# NDUFB10 (NADH dehydrogenase [ubiquinone] 1 beta subcomplex subunit 10), Macaca mulatta [H9FUT7]

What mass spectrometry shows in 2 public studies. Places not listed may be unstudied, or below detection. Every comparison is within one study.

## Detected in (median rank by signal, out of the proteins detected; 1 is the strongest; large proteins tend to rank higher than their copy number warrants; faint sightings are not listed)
- heart; no. 140 of 3300 (1 study)
- supramarginal gyrus; no. 290 of 6200 (1 study)
- kidney; no. 290 of 5900 (1 study)
- frontal pole; no. 310 of 6000 (1 study)
- superior temporal gyrus; no. 340 of 6000 (1 study)
- adrenal gland; no. 370 of 7100 (1 study)
- skeletal muscle; no. 240 of 2000 (1 study)
- hypothalamus; no. 420 of 6100 (1 study)
- thymus; no. 490 of 6800 (1 study)
- primary visual cortex; no. 270 of 1200 (1 study)
- ileocecum; no. 610 of 5300 (1 study)
- thyroid gland; no. 670 of 5000 (1 study)
- entorhinal cortex; no. 340 of 1300 (1 study)
- dorsolateral prefrontal cortex; no. 340 of 1100 (1 study)
- liver; no. 760 of 4900 (1 study)
- carotid artery; no. 850 of 4500 (1 study)
- ovary; no. 920 of 4400 (1 study)
- femoral vein; no. 1200 of 3300 (1 study)